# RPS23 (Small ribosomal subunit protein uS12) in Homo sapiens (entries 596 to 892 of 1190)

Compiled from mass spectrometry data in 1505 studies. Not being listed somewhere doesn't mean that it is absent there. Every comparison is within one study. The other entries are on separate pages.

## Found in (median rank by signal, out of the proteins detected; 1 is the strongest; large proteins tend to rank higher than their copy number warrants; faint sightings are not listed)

- iPSC-derived neuronal cells [rank 1300 of 7600 (1 study)]
- HPAC cells [rank 740 of 2400 (3 studies, 480 to 810)]
- monocyte-derived mature dendritic cells (Homo sapiens with Human alphaherpesvirus 2) [rank 940 of 3900 (1 study)]
- HEK293T cells (Homo sapiens with Human immunodeficiency virus 1) [rank 450 of 890 (1 study)]
- 3D bone model [rank 880 of 3300 (1 study)]
- medulloblastoma [rank 1300 of 7700 (2 studies, 150 to 2500)]
- cerebellar cortex [rank 430 of 790 (1 study)]
- meningioma [rank 710 of 2100 (1 study)]
- glomeruli [rank 950 of 3800 (2 studies, 730 to 1200)]
- kidney tubules [rank 1100 of 5000 (1 study)]
- HLE-B3 cells [rank 1000 of 4600 (1 study)]
- sural nerve [rank 470 of 920 (1 study)]
- skin [rank 830 of 2900 (13 studies, middle half 350 to 1000)]
- epidermis [rank 580 of 1400 (4 studies, 390 to 740)]
- cerebral cortex [rank 1100 of 5500 (5 studies, 290 to 1700)]
- meibomian gland carcinoma cells [rank 950 of 3800 (1 study)]
- pheochromocytoma cells [rank 940 of 3600 (1 study)]
- monocyte-derived mature dendritic cells [rank 970 of 3900 (1 study)]
- Huh1 cells [rank 1200 of 5900 (2 studies, 210 to 2200)]
- brainstem [rank 990 of 4000 (1 study)]
- saliva [rank 540 of 1200 (1 study)]
- pancreatic ductal adenocarcinoma cells [rank 590 of 1400 (1 study)]
- LOUCY cells [rank 950 of 3600 (1 study)]
- A549 cells (Homo sapiens with Severe acute respiratory syndrome coronavirus 2) [rank 1100 of 4500 (3 studies, 950 to 2200)]
- C-28/I2 cells [rank 970 of 3800 (1 study)]
- cartilage chondrocytes [rank 870 of 3100 (1 study)]
- OE19 cells [rank 900 of 3200 (1 study)]
- bone marrow mesenchymal stromal cells [rank 1100 of 4800 (2 studies, 830 to 1400)]
- SW48 cells [rank 920 of 3400 (1 study)]
- colorectal tumor [rank 1000 of 4000 (5 studies, 260 to 1100)]
- iPSC-derived podocytes [rank 920 of 3400 (1 study)]
- intervertebral disc (Homo sapiens with Mycobacterium tuberculosis) [rank 590 of 1400 (1 study)]
- heart left ventricle [rank 1300 of 6800 (2 studies, 970 to 1600)]
- hTERT-BJ-5ta fibroblasts [rank 770 of 2300 (1 study)]
- sonicate fluid [rank 840 of 2700 (1 study)]
- tumor-associated macrophages [rank 1100 of 4700 (2 studies)]
- MFM223 and MDA-MB-231 cells [rank 1300 of 6900 (1 study)]
- Huh7 cells (Homo sapiens with Severe acute respiratory syndrome coronavirus 2) [rank 1200 of 5900 (2 studies, 1100 to 1400)]
- RPTEC/TERT1 cells [rank 940 of 3300 (2 studies, 720 to 1200)]
- esophagus [rank 850 of 2800 (6 studies, 240 to 2100)]
- HFFF2 cells [rank 1300 of 6700 (1 study)]
- fibroblastic foci [rank 730 of 2000 (2 studies, 350 to 1100)]
- aortic valve [rank 1000 of 3800 (1 study)]
- SNU-C5 cells [rank 1500 of 8000 (1 study)]
- BT-20 cells [rank 1300 of 6000 (2 studies, 210 to 2300)]
- dorsal subventricular zone [rank 460 of 770 (1 study)]
- MDA-MB-436 cells [rank 670 of 1600 (1 study)]
- H1975 cells [rank 920 of 3000 (1 study)]
- terminal ileum [rank 650 of 1500 (1 study)]
- BxPC-3 cells [rank 970 of 3300 (3 studies, 790 to 980)]
- ALL-SIL cells [rank 970 of 3300 (1 study)]
- choroid plexus organoids [rank 1300 of 6300 (1 study)]
- liver microtissues [rank 610 of 1300 (1 study)]
- HCC38 cells [rank 520 of 960 (1 study)]
- vertebra [rank 1300 of 5700 (1 study)]
- skeletal muscle myotubes [rank 990 of 3400 (2 studies, 370 to 1600)]
- BPH1 cells [rank 670 of 1600 (1 study)]
- TEX cells [rank 1400 of 6800 (1 study)]
- osteoblasts [rank 1400 of 7100 (1 study)]
- lentoid bodies [rank 1600 of 8700 (1 study)]
- kidney tubular epithelial cells [rank 1600 of 9200 (1 study)]
- hepatic progenitor cells [rank 1000 of 3400 (1 study)]
- prostate [rank 1200 of 4700 (2 studies, 1100 to 1200)]
- KM12L4a cells [rank 1300 of 5600 (1 study)]
- monocyte-derived mature dendritic cells (Homo sapiens with Human alphaherpesvirus 1) [rank 1100 of 3900 (1 study)]
- Caco-2 cells (Homo sapiens with Severe acute respiratory syndrome coronavirus 2) [rank 1200 of 5100 (4 studies, 250 to 3200)]
- amnion [rank 800 of 2100 (1 study)]
- paraganglioma [rank 1000 of 3500 (1 study)]
- subplate [rank 500 of 830 (1 study)]
- A-498 cells [rank 1300 of 5300 (2 studies, 560 to 2000)]
- KARPAS-45 cells [rank 1000 of 3400 (1 study)]
- ACH-3P cells [rank 890 of 2600 (1 study)]
- SU.86.86 cells [rank 1600 of 7900 (1 study)]
- NALM-6 cells [rank 1600 of 8100 (1 study)]
- NBL-S cells [rank 1100 of 3900 (1 study)]
- placental villi (Homo sapiens with Zika virus) [rank 1000 of 3200 (1 study)]
- iPSC-derived neural cells [rank 1600 of 8300 (1 study)]
- RERF-LC-KJ cells [rank 1000 of 3300 (1 study)]
- duodenum [rank 610 of 1200 (1 study)]
- thyroid [rank 790 of 1900 (3 studies, 450 to 1100)]
- KYSE-270 cells [rank 1600 of 8300 (1 study)]
- GP2d cells [rank 1400 of 6200 (1 study)]
- skeletal muscle organoids [rank 540 of 920 (1 study)]
- pancreatic stroma [rank 800 of 2000 (1 study)]
- NLF cells [rank 1100 of 3600 (1 study)]
- LM2 cells [rank 1500 of 7400 (1 study)]
- RMG-1 cells [rank 910 of 2500 (1 study)]
- sperm [rank 1100 of 4000 (7 studies, 600 to 2000)]
- HCT-15 cells [rank 1400 of 5900 (2 studies, 380 to 2400)]
- neural stem cell spheroids [rank 940 of 2600 (1 study)]
- iPSC-derived microglia [rank 1300 of 4800 (4 studies, 540 to 2000)]
- NB1 cells [rank 1700 of 8300 (2 studies, 530 to 2800)]
- sensorimotor cortex [rank 1000 of 3200 (1 study)]
- articular chondrocytes [rank 1600 of 7200 (1 study)]
- AC16 cells (Homo sapiens with Severe acute respiratory syndrome coronavirus 2) [rank 1200 of 4400 (1 study)]
- mature monocyte-derived dendritic cells [rank 1100 of 3800 (1 study)]
- middle temporal gyrus [rank 1100 of 3200 (1 study)]
- tear fluid [rank 1000 of 3000 (5 studies, 300 to 1200)]
- iPSC-derived retinal pigment epithelium [rank 1600 of 7600 (1 study)]
- MEL202 R625G-DEG cells [rank 1700 of 7900 (1 study)]
- interventricular septum [rank 1400 of 5400 (1 study)]
- dental pulp stem cells [rank 1200 of 4400 (1 study)]
- UPMM3 cells [rank 1100 of 3200 (1 study)]
- patient-derived tumoroids [rank 1500 of 6600 (1 study)]
- brain [rank 1300 of 4900 (4 studies, 380 to 2500)]
- RD cells (Homo sapiens with Enterovirus A71) [rank 970 of 2600 (1 study)]
- AsPC-1 cells [rank 1200 of 4000 (3 studies, 590 to 1300)]
- UPMM2 cells [rank 1000 of 3000 (1 study)]
- Burkitt lymphoma tumor [rank 1300 of 4900 (1 study)]
- pancreatic tumor [rank 1400 of 5100 (4 studies, 280 to 1500)]
- UPMD2 cells [rank 1100 of 3200 (1 study)]
- breast lobules [rank 590 of 900 (1 study)]
- cancer-associated fibroblasts [rank 1600 of 6700 (2 studies, 630 to 2600)]
- coronary artery smooth muscle cells [rank 1200 of 3600 (2 studies, 1000 to 1400)]
- epidermal keratinocytes [rank 1100 of 2900 (3 studies, 480 to 1500)]
- pancreatic tumor epithelium [rank 1100 of 3200 (1 study)]
- SUIT-2.028 cells [rank 830 of 1700 (1 study)]
- HFFF-TERT fibroblasts (Homo sapiens with Human betaherpesvirus 5) [rank 1700 of 7000 (2 studies, 1000 to 2300)]
- visceral adipose tissue [rank 970 of 2400 (2 studies, 560 to 1400)]
- KM12SM cells [rank 1600 of 6700 (1 study)]
- 3D intestinal model [rank 660 of 1100 (1 study)]
- giant cell tumor of bone cells [rank 1700 of 7000 (1 study)]
- WaGa cells (Homo sapiens with Merkel cell polyomavirus) [rank 1300 of 4200 (1 study)]
- mature monocyte-derived dendritic cells (Homo sapiens with human herpesvirus 1) [rank 1300 of 3800 (1 study)]
- hCMEC/D3 cells [rank 1500 of 5500 (2 studies, 1100 to 1900)]
- occipital cortex [rank 1300 of 3800 (1 study)]
- skeletal muscle [rank 1100 of 2700 (11 studies, middle half 890 to 1500)]
- gingiva [rank 790 of 1400 (1 study)]
- osteosarcoma cells [rank 1800 of 7100 (1 study)]
- BeWo b30 cells [rank 1300 of 4000 (1 study)]
- tumor interstitial fluid [rank 990 of 2200 (1 study)]
- chronic lymphocytic leukemia cells [rank 1300 of 4000 (2 studies, 410 to 2300)]
- kidney cortex [rank 1200 of 3100 (3 studies, 32 to 1300)]
- epithelium overlying fibroblastic foci [rank 1100 of 2500 (1 study)]
- trophoblast stem cells [rank 1500 of 5200 (2 studies, 310 to 2800)]
- THP-1 cells (Homo sapiens with Mycobacterium marinum) [rank 1200 of 3100 (1 study)]
- proximal tubular epithelial cells [rank 1700 of 6400 (1 study)]
- anus [rank 1100 of 2600 (1 study)]
- temporal cortex [rank 1600 of 5300 (1 study)]
- gastric tumor tissue [rank 840 of 1500 (1 study)]
- oral squamous cell carcinoma tissue [rank 910 of 1700 (1 study)]
- gastric tumor stroma [rank 870 of 1500 (1 study)]
- parietal cortex [rank 1400 of 3700 (1 study)]
- HCCLM3 cells [rank 1700 of 5800 (1 study)]
- bone marrow stromal stem cells [rank 1400 of 3700 (1 study)]
- ocular surface [rank 900 of 1600 (1 study)]
- medulla oblongata [rank 1200 of 2900 (1 study)]
- LNCaP-abl cells [rank 990 of 1900 (1 study)]
- intrahepatic cholangiocarcinoma cell lines [rank 1200 of 2700 (1 study)]
- cerebellum [rank 1400 of 3700 (3 studies, 700 to 1500)]
- meninges [rank 1200 of 2800 (2 studies, 750 to 1700)]
- low-density neutrophils [rank 1300 of 3200 (1 study)]
- ARPE-19 cells [rank 1900 of 6600 (2 studies, 320 to 3400)]
- SK-N-SH cells (Homo sapiens with Severe acute respiratory syndrome coronavirus 2) [rank 1600 of 4600 (1 study)]
- iPSC-derived cortical neurons [rank 1700 of 5500 (2 studies, 350 to 3100)]
- upper respiratory tract swabs (Homo sapiens with Severe acute respiratory syndrome coronavirus 2) [rank 820 of 1200 (1 study)]
- skeletal muscle fibers [rank 1200 of 2400 (3 studies, 830 to 1300)]
- synovial membrane [rank 2000 of 7000 (1 study)]
- colon goblet cells [rank 2000 of 6800 (1 study)]
- blood neutrophils [rank 1500 of 4000 (7 studies, 1100 to 2000)]
- placenta barrier model [rank 2000 of 7000 (1 study)]
- tubulointerstitium [rank 870 of 1300 (1 study)]
- substantia nigra [rank 1700 of 4800 (3 studies, 850 to 1900)]
- left atrium [rank 1800 of 5300 (1 study)]
- CHP-212 cells [rank 1100 of 1900 (1 study)]
- PeTa cells [rank 1500 of 3700 (1 study)]
- retinal pigment epithelium [rank 2100 of 7100 (1 study)]
- neutrophils [rank 1400 of 3100 (4 studies, 540 to 2000)]
- small airway [rank 1300 of 2600 (1 study)]
- HK-2 cells (Homo sapiens with Severe acute respiratory syndrome coronavirus 2) [rank 1700 of 4300 (1 study)]
- left ventricle [rank 1800 of 5000 (5 studies, 660 to 2100)]
- carotid artery [rank 1200 of 2200 (1 study)]
- testis [rank 1900 of 5700 (1 study)]
- embryoid bodies [rank 2200 of 7200 (1 study)]
- sputum [rank 1200 of 2200 (2 studies, 650 to 1700)]
- QH cells [rank 1500 of 3500 (1 study)]
- oocytes [rank 1100 of 1900 (1 study)]
- Hs 578T cells [rank 1900 of 5600 (2 studies, 1000 to 2800)]
- HCA2 fibroblasts [rank 1200 of 2000 (1 study)]
- endometrium [rank 1600 of 4000 (1 study)]
- 92-1 cells [rank 1400 of 2900 (1 study)]
- prostate tumor xenograft [rank 1000 of 1500 (1 study)]
- BT-549 cells [rank 2000 of 5900 (4 studies, 710 to 2400)]
- blood [rank 1500 of 3400 (1 study)]
- colon mucosa [rank 1600 of 3700 (4 studies, 1400 to 2100)]
- frontal cortex [rank 1700 of 3900 (4 studies, 660 to 2700)]
- endothelial cells [rank 1400 of 2700 (2 studies, 340 to 2400)]
- myospheres [rank 1300 of 2500 (1 study)]
- acute myeloid leukemia cells [rank 1800 of 4300 (1 study)]
- right atrium [rank 2000 of 5200 (2 studies, 1500 to 2400)]
- kidney [rank 1500 of 3200 (7 studies, 600 to 2600)]
- seminal vesicle [rank 1200 of 1800 (1 study)]
- synovial fibroblasts [rank 2100 of 6000 (1 study)]
- craniopharyngioma [rank 1700 of 3600 (1 study)]
- temporal lobe [rank 1700 of 3800 (1 study)]
- adipocytes [rank 1700 of 3700 (2 studies, 1600 to 1800)]
- NUGC cells [rank 1300 of 2200 (1 study)]
- pancreatic cancer cell lines [rank 1700 of 3500 (1 study)]
- adrenal medulla [rank 1400 of 2400 (1 study)]
- VM-Cub-1 cells [rank 1400 of 2400 (1 study)]
- SW1710 cells [rank 1400 of 2500 (1 study)]
- nasal mucosa [rank 1800 of 4000 (1 study)]
- iris [rank 1600 of 2800 (1 study)]
- lymphoblastoid cells [rank 1800 of 3600 (2 studies, 1200 to 2400)]
- ileum [rank 1800 of 3500 (1 study)]
- premotor cortex [rank 1900 of 3700 (1 study)]
- colon submucosa/wall [rank 1700 of 3000 (1 study)]
- prefrontal cortex [rank 2900 of 8500 (1 study)]
- fibroblasts (Homo sapiens with Murine respirovirus) [rank 2700 of 7300 (1 study)]
- appendix [rank 1400 of 2000 (1 study)]
- skin-derived mast cells [rank 2000 of 4100 (1 study)]
- bronchoalveolar lavage fluid [rank 2200 of 4600 (1 study)]
- GSC456 glioblastoma stem cells [rank 2700 of 7000 (1 study)]
- 451Lu cells [rank 2100 of 4000 (1 study)]
- femoral artery [rank 2000 of 3600 (1 study)]
- skull [rank 2400 of 5100 (1 study)]
- peripheral blood leukocytes [rank 2100 of 4100 (1 study)]
- right atrial appendage [rank 2100 of 3900 (1 study)]
- dorsolateral prefrontal cortex [rank 1800 of 2800 (1 study)]
- adipose tissue mast cells [rank 1800 of 3000 (1 study)]
- ABC-1 cells [rank 1900 of 3300 (1 study)]
- kidney tubulointerstitium [rank 2800 of 6800 (1 study)]
- white matter [rank 2000 of 3600 (3 studies, 1300 to 2900)]
- naive pluripotent stem cells [rank 2300 of 4300 (1 study)]
- cultured breast cell line [rank 2900 of 6900 (1 study)]
- soleus muscle [rank 2500 of 4700 (2 studies, 1100 to 3900)]
- COR-L24 cells [rank 3400 of 8500 (1 study)]
- A549-hACE2 cells (Homo sapiens with Severe acute respiratory syndrome coronavirus 2) [rank 3000 of 6700 (1 study)]
- TT cells [rank 3300 of 8100 (1 study)]
- glioblastoma tumor [rank 2100 of 3100 (1 study)]
- cervical squamous cell carcinoma cells [rank 3000 of 6300 (1 study)]
- hippocampus [rank 2400 of 4100 (2 studies, 1900 to 2900)]
- A549-hACE2 cells [rank 3100 of 6700 (1 study)]
- hepatocyte-like cells [rank 2100 of 3300 (1 study)]
- transplanted colon organoids [rank 2600 of 4700 (1 study)]
- NCI-H1568 cells [rank 3300 of 7200 (1 study)]
- K029A cells [rank 3500 of 6600 (1 study)]
- HFF cells infected with parasites (Toxoplasma gondii with Homo sapiens) [rank 2800 of 4000 (1 study)]
- LM3 cells [rank 3200 of 5300 (1 study)]
- pleura [rank 3400 of 5500 (1 study)]
- RC-K8 cells [rank 4400 of 7800 (1 study)]

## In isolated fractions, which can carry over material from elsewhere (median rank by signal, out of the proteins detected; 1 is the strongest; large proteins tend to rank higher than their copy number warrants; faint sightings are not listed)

- Huh7 cells, polysomes (Homo sapiens with Zika virus) [rank 15 of 960 (1 study)]
- Huh7 cells, polysomes (Homo sapiens with Dengue virus) [rank 17 of 880 (1 study)]
- Huh7 cells, polysomes [rank 21 of 990 (1 study)]
- HEK293 cells, polysome fractions 9-10 [rank 40 of 2900 (1 study)]
- Huh7 cells, polysomes (Homo sapiens with Poliovirus) [rank 24 of 990 (1 study)]
- BLaER1 cells, chromatin [rank 65 of 4800 (1 study)]
- iPSC-derived cardiac fibroblast matrix, decellularized extracellular matrix [rank 72 of 5700 (1 study)]
- BEL-1 cells, cell surface [rank 48 of 2300 (1 study)]
- HEK293 cells, polysome fractions 11-20 [rank 51 of 2300 (1 study)]
- PNT2 cells, membranes [rank 65 of 3000 (1 study)]
- UM-UC-3 cells, extracellular matrix [rank 31 of 650 (1 study)]
- NGP cells, plasma membrane [rank 92 of 5500 (1 study)]
- engineered vascular tissue, ECM-enriched extract (guanidine) [rank 110 of 7800 (1 study)]
- ARH-77 cells, cell surface [rank 66 of 2500 (1 study)]
- virions (Zaire ebolavirus with Homo sapiens) [rank 80 of 3300 (1 study)]
- J82 cells, extracellular matrix [rank 32 of 430 (1 study)]
- L363 cells, cell surface [rank 96 of 3000 (1 study)]
- SUP-B15 cells, cell surface [rank 89 of 2300 (1 study)]
- HEK293F cells, cytoplasm [rank 140 of 5700 (1 study)]
- fibroblasts, organelles (Homo sapiens with Murine respirovirus) [rank 160 of 6700 (1 study)]
- HEK293F cells, sucrose cushion pellet [rank 89 of 2000 (1 study)]
- fibroblasts, organelles [rank 160 of 6700 (1 study)]
- KOPN-8 cells, cell surface [rank 93 of 2100 (1 study)]
- T24 cells, extracellular matrix [rank 60 of 880 (1 study)]
- A549 cells, nucleus [rank 89 of 1500 (1 study)]
- TOM-1 cells, cell surface [rank 110 of 2300 (1 study)]
- SK-BR-3 cells, membranes [rank 120 of 2500 (1 study)]
- dermal fibroblasts, extracellular matrix [rank 87 of 1400 (1 study)]
- Expi293F cells, ribosomes [rank 47 of 410 (1 study)]
- SH-SY5Y cells, cell surface [rank 110 of 2300 (1 study)]
- HEK293 cells, Sarkosyl-soluble fraction [rank 140 of 3300 (1 study)]
- EBV B lymphoblastoid cells, cell surface [rank 120 of 2700 (1 study)]
- RPE1 cells, DNA-protein cross-links [rank 110 of 2200 (1 study)]
- IMR-90 cells, insoluble fraction [rank 210 of 7300 (1 study)]
- RS4;11 cells, cell surface [rank 130 of 2600 (1 study)]
- BEAS-2B cells, cytoplasm [rank 160 of 3800 (1 study)]
- mammary epithelial cells, ribosomes [rank 75 of 880 (1 study)]
- umbilical vein endothelial cells, mitochondria (Homo sapiens with Acinetobacter baumannii) [rank 140 of 2600 (1 study)]
- SEM cells, cell surface [rank 130 of 2400 (1 study)]
- BV-173 cells, cell surface [rank 140 of 2500 (1 study)]
- RPMI 8226 cells, cell surface [rank 150 of 2900 (2 studies, 110 to 180)]
- REH cells, cell surface [rank 140 of 2300 (1 study)]
- HPDE6-C7 cells, cell-derived extracellular matrix [rank 69 of 570 (1 study)]
- CD138+ myeloma plasma cells, cell surface [rank 66 of 510 (1 study)]
- U2OS cells, microtubule-enriched residue [rank 160 of 2800 (1 study)]
- endothelial cells, extracellular vesicles [rank 110 of 1100 (1 study)]
- kidney organoids, extracellular matrix [rank 200 of 3500 (1 study)]
- RPE-1 cells, cell-derived extracellular matrix [rank 120 of 1200 (1 study)]
- foreskin fibroblasts, cytoplasm [rank 260 of 5900 (1 study)]
- AC16 cells, extracellular vesicles [rank 160 of 2000 (1 study)]
- vascular smooth muscle cells, extracellular vesicles [rank 220 of 3900 (1 study)]
- HEK293T cells, extracellular vesicles [rank 170 of 2100 (3 studies, 170 to 560)]
- HT-1197 cells, amyloid fraction [rank 140 of 1500 (1 study)]
- apoptotic bodies, extracellular vesicles [rank 180 of 2200 (1 study)]
- U-87 MG cells, histones [rank 67 of 320 (1 study)]
- 16HBE14o- cells, microvesicles [rank 240 of 3800 (1 study)]